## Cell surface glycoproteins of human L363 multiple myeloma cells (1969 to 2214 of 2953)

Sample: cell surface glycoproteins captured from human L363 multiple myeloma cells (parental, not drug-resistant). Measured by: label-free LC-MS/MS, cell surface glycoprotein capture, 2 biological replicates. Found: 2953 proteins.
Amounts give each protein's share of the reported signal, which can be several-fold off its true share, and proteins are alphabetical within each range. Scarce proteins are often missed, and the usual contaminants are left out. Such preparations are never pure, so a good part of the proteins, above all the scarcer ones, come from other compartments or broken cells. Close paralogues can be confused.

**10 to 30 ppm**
ABCD1 (ATP-binding cassette sub-family D member 1) [P33897]: known location: peroxisome and mitochondrion; ACBD3 (Golgi resident protein GCP60) [Q9H3P7]: known location: Golgi and mitochondrion; ACIN1 (Apoptotic chromatin condensation inducer in the nucleus) [Q9UKV3]: known location: nucleus and nucleoplasm; ACOT7 (Cytosolic acyl coenzyme A thioester hydrolase) [O00154]: known location: cytoplasm and cytosol; ACVR2A (Activin receptor type-2A) [P27037]: known location: cell membrane; ADAM28 (Disintegrin and metalloproteinase domain-containing protein 28) [Q9UKQ2]: known location: cell membrane and secreted; ADH5 (Alcohol dehydrogenase class-3) [P11766]: known location: cytoplasm; AGPS (Alkyldihydroxyacetonephosphate synthase, peroxisomal) [O00116]: known location: peroxisome; ARFGEF1 (Brefeldin A-inhibited guanine nucleotide-exchange protein 1) [Q9Y6D6]: known location: cytoplasm and perinuclear region; ARHGAP30 (Rho GTPase-activating protein 30) [Q7Z6I6]: known location: cytoplasmic vesicle; ARL6IP5 (PRA1 family protein 3) [O75915]: known location: endoplasmic reticulum and cell membrane; ATAD1 (Outer mitochondrial transmembrane helix translocase) [Q8NBU5]: known location: mitochondrion and peroxisome; ATP8A1 (Phospholipid-transporting ATPase IA) [Q9Y2Q0]: known location: cytoplasmic vesicle and secretory vesicle; ATRX (Transcriptional regulator ATRX) [P46100]: known location: nucleus and chromosome; B3GAT3 (Galactosylgalactosylxylosylprotein 3-beta-glucuronosyltransferase 3) [O94766]: known location: Golgi; BLVRA (Biliverdin reductase A) [P53004]: known location: cytoplasm and cytosol; BRD9 (Bromodomain-containing protein 9) [Q9H8M2]: known location: nucleus; CAPZA2 (F-actin-capping protein subunit alpha-2) [P47755].
CDC16 (Cell division cycle protein 16 homolog) [Q13042]: known location: cytoplasm and cytoskeleton; CDKN2AIP (CDKN2A-interacting protein) [Q9NXV6]: known location: nucleus and nucleoplasm; CEMIP2 (Cell surface hyaluronidase CEMIP2) [Q9UHN6]: known location: cell membrane; CEPT1 (Choline/ethanolaminephosphotransferase 1) [Q9Y6K0]: known location: endoplasmic reticulum and nucleus; CHMP4B (Charged multivesicular body protein 4b) [Q9H444]: known location: cytoplasm and cytosol; CHORDC1 (Cysteine and histidine-rich domain-containing protein 1) [Q9UHD1]; CLCC1 (Chloride channel CLIC-like protein 1) [Q96S66]: known location: endoplasmic reticulum; CLIC2 (Chloride intracellular channel protein 2) [O15247]: known location: cytoplasm and membrane; CNN2 (Calponin-2) [Q99439]; COX6A1 (Cytochrome c oxidase subunit 6A1, mitochondrial) [P12074]: known location: mitochondrion; CPOX (Oxygen-dependent coproporphyrinogen-III oxidase, mitochondrial) [P36551]: known location: mitochondrion; CRNKL1 (Crooked neck-like protein 1) [Q9BZJ0]: known location: nucleus; CRYZ (Quinone oxidoreductase) [Q08257]: known location: cytoplasm; CSK (Tyrosine-protein kinase CSK) [P41240]: known location: cytoplasm and cell membrane; CUL2 (Cullin-2) [Q13617]: known location: nucleus; CWC22 (Pre-mRNA-splicing factor CWC22 homolog) [Q9HCG8]: known location: nucleus; CYFIP2 (Cytoplasmic FMR1-interacting protein 2) [Q96F07]: known location: cytoplasm and nucleus; DAZAP1 (DAZ-associated protein 1) [Q96EP5]: known location: cytoplasm and nucleus.
DDX31 (ATP-dependent DNA helicase DDX31) [Q9H8H2]: known location: nucleus and nucleolus; DDX51 (ATP-dependent RNA helicase DDX51) [Q8N8A6]: known location: nucleus and nucleolus; DOCK10 (Dedicator of cytokinesis protein 10) [Q96BY6]: known location: nucleus and cytoplasm; DUSP11 (RNA/RNP complex-1-interacting phosphatase) [O75319]: known location: nucleus; DYNLRB1/DYNLRB2 (Dynein light chain roadblock-type 1) [Q9NP97]: known location: cytoplasm and cytoskeleton; ECHDC1 (Ethylmalonyl-CoA decarboxylase) [Q9NTX5]: known location: cytoplasm and cytosol; EEA1 (Early endosome antigen 1) [Q15075]: known location: cytoplasm and early endosome membrane; EEFSEC (Selenocysteine-specific elongation factor) [P57772]: known location: cytoplasm and nucleus; EFHD2 (EF-hand domain-containing protein D2) [Q96C19]: known location: membrane raft; EIF1AX/EIF1AY (Eukaryotic translation initiation factor 1A, X-chromosomal) [P47813]: known location: cytoplasm; EIF2B1 (Translation initiation factor eIF2B subunit alpha) [Q14232]: known location: cytoplasm and cytosol; ELP1 (Elongator complex protein 1) [O95163]: known location: cytoplasm and nucleus; EMC3 (ER membrane protein complex subunit 3) [Q9P0I2]: known location: endoplasmic reticulum; EMC4 (ER membrane protein complex subunit 4) [Q5J8M3]: known location: endoplasmic reticulum; EMC8 (ER membrane protein complex subunit 8) [O43402]: known location: endoplasmic reticulum; ENPP1 (Ectonucleotide pyrophosphatase/phosphodiesterase family member 1) [P22413]: known location: cell membrane and basolateral cell membrane; EVI2B (Protein EVI2B) [P34910]: known location: membrane; EXOC5 (Exocyst complex component 5) [O00471]: known location: cytoplasm and midbody.
EXOC8 (Exocyst complex component 8) [Q8IYI6]: known location: cytoplasm and perinuclear region; FADS2 (Acyl-CoA 6-desaturase) [O95864]: known location: endoplasmic reticulum; FAM98A (Protein FAM98A) [Q8NCA5]; FKBP8 (Peptidyl-prolyl cis-trans isomerase FKBP8) [Q14318]: known location: mitochondrion; FNDC3A (Fibronectin type-III domain-containing protein 3A) [Q9Y2H6]: known location: Golgi; FUBP1 (Far upstream element-binding protein 1) [Q96AE4]: known location: nucleus; FZD6 (Frizzled-6) [O60353]: known location: membrane and cell membrane; GET1 (Guided entry of tail-anchored proteins factor 1) [O00258]: known location: endoplasmic reticulum; GET4 (Golgi to ER traffic protein 4 homolog) [Q7L5D6]: known location: cytoplasm and cytosol; GGCX (Vitamin K-dependent gamma-carboxylase) [P38435]: known location: endoplasmic reticulum; GLYR1 (Cytokine-like nuclear factor N-PAC) [Q49A26]: known location: nucleus and chromosome; GMDS (GDP-mannose 4,6 dehydratase) [O60547]; GMPPA (Mannose-1-phosphate guanylyltransferase regulatory subunit alpha) [Q96IJ6]: known location: cytoplasm; GNL3L (Guanine nucleotide-binding protein-like 3-like protein) [Q9NVN8]: known location: nucleus and nucleolus; GOLGA2 (Golgin subfamily A member 2) [Q08379]: known location: Golgi and endoplasmic reticulum; GOLGB1 (Golgin subfamily B member 1) [Q14789]: known location: Golgi; GPATCH4 (G patch domain-containing protein 4) [Q5T3I0]; GPR155 (Lysosomal cholesterol signaling protein) [Q7Z3F1]: known location: lysosome.
GRB2 (Growth factor receptor-bound protein 2) [P62993]: known location: nucleus and cytoplasm; GRSF1 (G-rich sequence factor 1) [Q12849]: known location: mitochondrion and cytoplasm; GTF3C5 (General transcription factor 3C polypeptide 5) [Q9Y5Q8]: known location: nucleus; GYG1 (Glycogenin-1) [P46976]: known location: cytoplasm and nucleus; H1-5 (Histone H1.5) [P16401]: known location: nucleus and chromosome; HARS2 (Histidine--tRNA ligase, mitochondrial) [P49590]: known location: mitochondrion; HAT1 (Histone acetyltransferase type B catalytic subunit) [O14929]: known location: nucleus and mitochondrion; HELLS (Lymphoid-specific helicase) [Q9NRZ9]: known location: nucleus; HMOX2 (Heme oxygenase 2) [P30519]: known location: microsome membrane and endoplasmic reticulum; HSD17B7 (3-keto-steroid reductase/17-beta-hydroxysteroid dehydrogenase 7) [P56937]: known location: endoplasmic reticulum; ICMT (Protein-S-isoprenylcysteine O-methyltransferase) [O60725]: known location: endoplasmic reticulum; IMP3 (U3 small nucleolar ribonucleoprotein protein IMP3) [Q9NV31]: known location: nucleus and nucleolus; IQGAP2 (Ras GTPase-activating-like protein IQGAP2) [Q13576]; IST1 (IST1 homolog) [P53990]: known location: cytoplasmic vesicle and cytoplasm; ITPA (Inosine triphosphate pyrophosphatase) [Q9BY32]: known location: cytoplasm; ITPR2 (Inositol 1,4,5-trisphosphate-gated calcium channel ITPR2) [Q14571]: known location: endoplasmic reticulum and cytoplasmic vesicle; KCT2 (Keratinocyte-associated transmembrane protein 2) [Q8NC54]: known location: membrane; KEAP1 (Kelch-like ECH-associated protein 1) [Q14145]: known location: cytoplasm and nucleus.
LACTB (Serine beta-lactamase-like protein LACTB, mitochondrial) [P83111]: known location: mitochondrion; LCK (Tyrosine-protein kinase Lck) [P06239]: known location: cell membrane and cytoplasm; LGMN (Legumain) [Q99538]: known location: lysosome; LRRC47 (Leucine-rich repeat-containing protein 47) [Q8N1G4]; MAD2L1 (Mitotic spindle assembly checkpoint protein MAD2A) [Q13257]: known location: nucleus and chromosome; MAGEA1 (Melanoma-associated antigen 1) [P43355]: known location: cytoplasm and nucleus; MAGOH/MAGOHB (Protein mago nashi homolog) [P61326]: known location: nucleus and cytoplasm; MAP1A (Microtubule-associated protein 1A) [P78559]: known location: cytoplasm and cytoskeleton; MAP4K1 (Mitogen-activated protein kinase kinase kinase kinase 1) [Q92918]; METTL15 (12S rRNA N(4)-cytidine methyltransferase METTL15) [A6NJ78]: known location: mitochondrion; MMTAG2 (Multiple myeloma tumor-associated protein 2) [Q9BU76]; MMUT (Methylmalonyl-CoA mutase, mitochondrial) [P22033]: known location: mitochondrion and cytoplasm; MRPL11 (Large ribosomal subunit protein uL11m) [Q9Y3B7]: known location: mitochondrion; MRPL14 (Large ribosomal subunit protein uL14m) [Q6P1L8]: known location: mitochondrion; MRPL23 (Large ribosomal subunit protein uL23m) [Q16540]: known location: mitochondrion; MRPL30 (Large ribosomal subunit protein uL30m) [Q8TCC3]: known location: mitochondrion; MRPS18A (Large ribosomal subunit protein mL66) [Q9NVS2]: known location: mitochondrion; MRPS18B (Small ribosomal subunit protein mS40) [Q9Y676]: known location: mitochondrion.
MRPS2 (Small ribosomal subunit protein uS2m) [Q9Y399]: known location: mitochondrion; MRPS21 (Small ribosomal subunit protein bS21m) [P82921]: known location: mitochondrion; MSH3 (DNA mismatch repair protein Msh3) [P20585]; MTFP1 (Mitochondrial fission process protein 1) [Q9UDX5]: known location: mitochondrion; NAA10/NAA11 (N-alpha-acetyltransferase 10) [P41227]: known location: cytoplasm and nucleus; NAE1 (NEDD8-activating enzyme E1 regulatory subunit) [Q13564]: known location: cell membrane; NAPA (Alpha-soluble NSF attachment protein) [P54920]: known location: cell membrane; NBN (Nibrin) [O60934]: known location: nucleus and chromosome; NCAPG2 (Condensin-2 complex subunit G2) [Q86XI2]: known location: nucleus; NELFB (Negative elongation factor B) [Q8WX92]: known location: nucleus; NIPBL (Nipped-B-like protein) [Q6KC79]: known location: nucleus and chromosome; NOC4L (Nucleolar complex protein 4 homolog) [Q9BVI4]: known location: nucleus and nucleolus; NOL10 (Nucleolar protein 10) [Q9BSC4]: known location: nucleus and nucleolus; NOL11 (Nucleolar protein 11) [Q9H8H0]: known location: nucleus and nucleolus; NOL6 (Nucleolar protein 6) [Q9H6R4]: known location: nucleus and nucleolus; NPLOC4 (Nuclear protein localization protein 4 homolog) [Q8TAT6]: known location: cytoplasm and cytosol; NSA2 (Ribosome biogenesis protein NSA2 homolog) [O95478]: known location: nucleus and nucleolus; NTPCR (Cancer-related nucleoside-triphosphatase) [Q9BSD7].
NUP88 (Nuclear pore complex protein Nup88) [Q99567]: known location: nucleus and nuclear pore complex; NXF1 (Nuclear RNA export factor 1) [Q9UBU9]: known location: nucleus and nucleoplasm; OGA (Protein O-GlcNAcase) [O60502]: known location: nucleus and cytoplasm; PACC1 (Proton-activated chloride channel) [Q9H813]: known location: cell membrane; PDCD4 (Programmed cell death protein 4) [Q53EL6]: known location: nucleus and cytoplasm; PDXDC1 (Pyridoxal-dependent decarboxylase domain-containing protein 1) [Q6P996]; PEBP1 (Phosphatidylethanolamine-binding protein 1) [P30086]: known location: cytoplasm; PELO (Protein pelota homolog) [Q9BRX2]: known location: cytoplasm; PEX11B (Peroxisomal membrane protein 11B) [O96011]: known location: peroxisome; PFDN2 (Prefoldin subunit 2) [Q9UHV9]: known location: nucleus and cytoplasm; PHF5A (PHD finger-like domain-containing protein 5A) [Q7RTV0]: known location: nucleus; PIGO (GPI ethanolamine phosphate transferase 3, catalytic subunit) [Q8TEQ8]: known location: endoplasmic reticulum; PIN1 (Peptidyl-prolyl cis-trans isomerase NIMA-interacting 1) [Q13526]: known location: nucleus and cytoplasm; PLEK (Pleckstrin) [P08567]; POGLUT2 (Protein O-glucosyltransferase 2) [Q6UW63]: known location: endoplasmic reticulum; POLD3 (DNA polymerase delta subunit 3) [Q15054]: known location: cytoplasm and nucleus; POLR2C (DNA-directed RNA polymerase II subunit RPB3) [P19387]: known location: nucleus; POLR3B (DNA-directed RNA polymerase III subunit RPC2) [Q9NW08]: known location: nucleus and cytoplasm.
PPOX (Protoporphyrinogen oxidase) [P50336]: known location: mitochondrion; PPP2R5D (Serine/threonine-protein phosphatase 2A 56 kDa regulatory subunit delta isoform) [Q14738]: known location: cytoplasm and nucleus; PREB (Guanine nucleotide-exchange factor SEC12) [Q9HCU5]: known location: endoplasmic reticulum and nucleus; PRKAG1 (5'-AMP-activated protein kinase subunit gamma-1) [P54619]; PRKCB (Protein kinase C beta type) [P05771]: known location: cytoplasm and nucleus; PRPF38A (Pre-mRNA-splicing factor 38A) [Q8NAV1]: known location: nucleus; PRPF4 (U4/U6 small nuclear ribonucleoprotein Prp4) [O43172]: known location: nucleus; PRPSAP1 (Phosphoribosyl pyrophosphate synthase-associated protein 1) [Q14558]; PRRT3 (Proline-rich transmembrane protein 3) [Q5FWE3]: known location: membrane; PSAP (Prosaposin) [P07602]: known location: lysosome and secreted; PSMB5 (Proteasome subunit beta type-5) [P28074]: known location: cytoplasm and nucleus; PSMB6 (Proteasome subunit beta type-6) [P28072]: known location: cytoplasm and nucleus; PTCD2 (Pentatricopeptide repeat-containing protein 2, mitochondrial) [Q8WV60]: known location: mitochondrion; PTPN11 (Tyrosine-protein phosphatase non-receptor type 11) [Q06124]: known location: cytoplasm and nucleus; PTPN2 (Tyrosine-protein phosphatase non-receptor type 2) [P17706]: known location: endoplasmic reticulum and nucleus; PYCR3 (Pyrroline-5-carboxylate reductase 3) [Q53H96]: known location: cytoplasm; RAB30 (Ras-related protein Rab-30) [Q15771]: known location: membrane and Golgi; RAB33A (Ras-related protein Rab-33A) [Q14088]: known location: cell membrane.
RAB5B (Ras-related protein Rab-5B) [P61020]: known location: cell membrane and early endosome membrane; RABL6 (Rab-like protein 6) [Q3YEC7]: known location: cytoplasm and nucleus; RAP1GDS1 (Rap1 GTPase-GDP dissociation stimulator 1) [P52306]: known location: cytoplasm and cytosol; RBBP7 (Histone-binding protein RBBP7) [Q16576]: known location: nucleus; RBM17 (Splicing factor 45) [Q96I25]: known location: nucleus; RBM28 (RNA-binding protein 28) [Q9NW13]: known location: nucleus and nucleolus; RFTN1 (Raftlin) [Q14699]: known location: cell membrane and cytoplasm; RHOT1 (Mitochondrial Rho GTPase 1) [Q8IXI2]: known location: mitochondrion; RIOK2 (Serine/threonine-protein kinase RIO2) [Q9BVS4]: known location: cytoplasm; RNF123 (E3 ubiquitin-protein ligase RNF123) [Q5XPI4]: known location: cytoplasm; RNPEP (Aminopeptidase B) [Q9H4A4]: known location: secreted; RPL29 (Large ribosomal subunit protein eL29) [P47914]: known location: cytoplasm; RPL37 (Large ribosomal subunit protein eL37) [P61927]: known location: cytoplasm; RPP38 (Ribonuclease P protein subunit p38) [P78345]: known location: nucleus and nucleolus; RPRD2 (Regulation of nuclear pre-mRNA domain-containing protein 2) [Q5VT52]; RPS15 (Small ribosomal subunit protein uS19) [P62841]: known location: cytoplasm; RPS6KA3 (Ribosomal protein S6 kinase alpha-3) [P51812]: known location: nucleus and cytoplasm; RRAGC/RRAGD (Ras-related GTP-binding protein C) [Q9HB90]: known location: cytoplasm and nucleus.
RRP1B (Ribosomal RNA processing protein 1 homolog B) [Q14684]: known location: nucleus and nucleolus; RTRAF (RNA transcription, translation and transport factor protein) [Q9Y224]: known location: nucleus and cytoplasm; RUFY1 (RUN and FYVE domain-containing protein 1) [Q96T51]: known location: early endosome membrane; SAE1 (SUMO-activating enzyme subunit 1) [Q9UBE0]: known location: nucleus; SAFB2 (Scaffold attachment factor B2) [Q14151]: known location: cytoplasm and nucleus; SART1 (U4/U6.U5 tri-snRNP-associated protein 1) [O43290]: known location: nucleus; SBNO1/SBNO2 (Protein strawberry notch homolog 1) [A3KN83]: known location: nucleus; SCAMP1 (Secretory carrier-associated membrane protein 1) [O15126]: known location: Golgi and recycling endosome membrane; SCAMP2 (Secretory carrier-associated membrane protein 2) [O15127]: known location: Golgi and recycling endosome membrane; SCPEP1 (Retinoid-inducible serine carboxypeptidase) [Q9HB40]: known location: secreted; SCYL1 (N-terminal kinase-like protein) [Q96KG9]: known location: cytoplasm and cytoskeleton; SEC13 (Protein SEC13 homolog) [P55735]: known location: cytoplasmic vesicle and copii-coated vesicle membrane; SERINC1 (Serine incorporator 1) [Q9NRX5]: known location: endoplasmic reticulum; SERINC3 (Serine incorporator 3) [Q13530]: known location: cell membrane and Golgi; SF1 (Splicing factor 1) [Q15637]: known location: nucleus; SGCE (Epsilon-sarcoglycan) [O43556]: known location: cell membrane and sarcolemma; SGTA (Small glutamine-rich tetratricopeptide repeat-containing protein alpha) [O43765]: known location: cytoplasm and nucleus; SHROOM3 (Protein Shroom3) [Q8TF72]: known location: cell junction and adherens junction.
SIL1 (Nucleotide exchange factor SIL1) [Q9H173]: known location: endoplasmic reticulum; SLC27A4 (Long-chain fatty acid transport protein 4) [Q6P1M0]: known location: endoplasmic reticulum; SMN1 (Survival motor neuron protein) [Q16637]: known location: nucleus and gem; SMU1 (WD40 repeat-containing protein SMU1) [Q2TAY7]: known location: cytoplasm and nucleus; SNRNP40 (U5 small nuclear ribonucleoprotein 40 kDa protein) [Q96DI7]: known location: nucleus; SNRPB2 (U2 small nuclear ribonucleoprotein B'') [P08579]: known location: nucleus; SNRPE (Small nuclear ribonucleoprotein E) [P62304]: known location: cytoplasm and cytosol; SPNS1 (Protein spinster homolog 1) [Q9H2V7]: known location: lysosome and mitochondrion; SPPL2B (Signal peptide peptidase-like 2B) [Q8TCT7]: known location: cell membrane and Golgi; SRPK1 (SRSF protein kinase 1) [Q96SB4]: known location: cytoplasm and nucleus; SRSF9 (Serine/arginine-rich splicing factor 9) [Q13242]: known location: nucleus; STX4 (Syntaxin-4) [Q12846]: known location: cell membrane and cell projection; STXBP3 (Syntaxin-binding protein 3) [O00186]: known location: cytoplasm and cytosol; SYMPK (Symplekin) [Q92797]: known location: cytoplasm and cytoskeleton; TBC1D5 (TBC1 domain family member 5) [Q92609]: known location: endosome membrane and cytoplasmic vesicle; TEX264 (Testis-expressed protein 264) [Q9Y6I9]: known location: endoplasmic reticulum and cytoplasmic vesicle; THOC5 (THO complex subunit 5) [Q13769]: known location: nucleus and cytoplasm; TMED3 (Transmembrane emp24 domain-containing protein 3) [Q9Y3Q3]: known location: endoplasmic reticulum and Golgi.
TMED5 (Transmembrane emp24 domain-containing protein 5) [Q9Y3A6]: known location: endoplasmic reticulum and Golgi; TMEM106B (Transmembrane protein 106B) [Q9NUM4]: known location: late endosome membrane and lysosome; TMEM126B (Complex I assembly factor TMEM126B, mitochondrial) [Q8IUX1]: known location: mitochondrion; TMEM192 (Transmembrane protein 192) [Q8IY95]: known location: lysosome and late endosome; TMEM9 (Proton-transporting V-type ATPase complex assembly regulator TMEM9) [Q9P0T7]: known location: lysosome and late endosome membrane; TOR1AIP2 (Torsin-1A-interacting protein 2) [Q8NFQ8]: known location: endoplasmic reticulum and nucleus; TPP2 (Tripeptidyl-peptidase 2) [P29144]: known location: cytoplasm and nucleus; TRA2A (Transformer-2 protein homolog alpha) [Q13595]: known location: nucleus; TRMT1 (tRNA (guanine(26)-N(2))-dimethyltransferase) [Q9NXH9]: known location: mitochondrion and nucleus; TSPAN14 (Tetraspanin-14) [Q8NG11]: known location: cell membrane; TXN (Thioredoxin) [P10599]: known location: nucleus and cytoplasm; TXNDC12 (Thioredoxin domain-containing protein 12) [O95881]: known location: endoplasmic reticulum; UBA2 (SUMO-activating enzyme subunit 2) [Q9UBT2]: known location: cytoplasm and nucleus; UBLCP1 (Ubiquitin-like domain-containing CTD phosphatase 1) [Q8WVY7]: known location: nucleus; UBTF (Nucleolar transcription factor 1) [P17480]: known location: nucleus and nucleolus; UTP11 (Probable U3 small nucleolar RNA-associated protein 11) [Q9Y3A2]: known location: nucleus and nucleolus; UTP14A (U3 small nucleolar RNA-associated protein 14 homolog A) [Q9BVJ6]: known location: nucleus and nucleolus; VMP1 (Vacuole membrane protein 1) [Q96GC9]: known location: endoplasmic reticulum and cell membrane.
VPS26A (Vacuolar protein sorting-associated protein 26A) [O75436]: known location: cytoplasm and endosome membrane; VPS29 (Vacuolar protein sorting-associated protein 29) [Q9UBQ0]: known location: cytoplasm and membrane; VPS52 (Vacuolar protein sorting-associated protein 52 homolog) [Q8N1B4]: known location: Golgi and endosome membrane; WDR18 (WD repeat-containing protein 18) [Q9BV38]: known location: nucleus and nucleolus; WDR43 (WD repeat-containing protein 43) [Q15061]: known location: nucleus and nucleolus; WDR82 (WD repeat-containing protein 82) [Q6UXN9]: known location: nucleus and chromosome; WNT5B (Protein Wnt-5b) [Q9H1J7]: known location: secreted and extracellular space; XRCC1 (DNA repair protein XRCC1) [P18887]: known location: nucleus and chromosome; XRN1 (5'-3' exoribonuclease 1) [Q8IZH2]: known location: cytoplasm; YME1L1 (ATP-dependent zinc metalloprotease YME1L1) [Q96TA2]: known location: mitochondrion; YTHDC1 (YTH domain-containing protein 1) [Q96MU7]: known location: nucleus; ZNF217 (Zinc finger protein 217) [O75362]: known location: nucleus.